## Sodium-dependent proline transporter (SLC6A7) in Homo sapiens

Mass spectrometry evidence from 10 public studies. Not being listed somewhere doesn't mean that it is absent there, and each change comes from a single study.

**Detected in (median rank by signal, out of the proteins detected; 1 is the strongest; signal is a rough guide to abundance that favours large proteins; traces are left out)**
* entorhinal cortex  rank 1300 of 4800 (1 study)
* perirhinal cortex  rank 1400 of 4900 (1 study)
* temporal cortex  rank 1300 of 4300 (1 study)
* CA1 region of hippocampus  rank 1500 of 5300 (1 study)
* hippocampus  rank 2000 of 5300 (1 study)
* frontal cortex  rank 2500 of 5100 (2 studies, 1900 to 3100)
* cerebral cortex  rank 2800 of 6100 (2 studies, 2400 to 3300)
* white matter  rank 4400 of 6900 (1 study)
* prefrontal cortex  rank 5200 of 8500 (1 study)

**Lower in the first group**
* cerebral amyloid angiopathy vs non-demented controls (Braak 0-3), in frontal cortex tissue homogenates from human donors: 1.8× (n=5)

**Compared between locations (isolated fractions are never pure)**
* density fraction 4 (endo-lysosomal-enriched EVs) vs fraction 1 (plasma membrane-enriched EVs), in extracellular vesicles isolated by density gradient from postmortem brain tissue of individuals with Alzheimer's disease: 1.6× higher (n=8)
* isolated cerebral vessels vs bulk cortical tissue, in cortical brain tissue of healthy adult humans: 4× lower (n=4)